uhrf1 E3 ubiquitin-protein ligase UHRF1, Danio rerio

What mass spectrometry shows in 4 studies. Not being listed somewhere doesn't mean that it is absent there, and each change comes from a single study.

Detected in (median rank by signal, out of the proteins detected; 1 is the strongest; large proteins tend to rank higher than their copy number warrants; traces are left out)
embryo | rank 1900 of 5700 (2 studies, 550 to 3200)
PAC2 cells | rank 2700 of 6400 (1 study)
larval trunk | rank 4000 of 6800 (1 study)

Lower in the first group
zebrafish PAC2 embryonic cell line cultured cells | day 14 (stationary phase) vs day 8 (exponential phase) | 2.4x (n=4)
zebrafish PAC2 embryonic cell line cultured cells | day 28 (late stationary phase) vs day 4 (early exponential phase) | 6.2x (n=3)
zebrafish PAC2 embryonic cell line cultured cells | day 18 (early stationary phase) vs day 7 (mid-exponential phase) | 5.1x (n=3)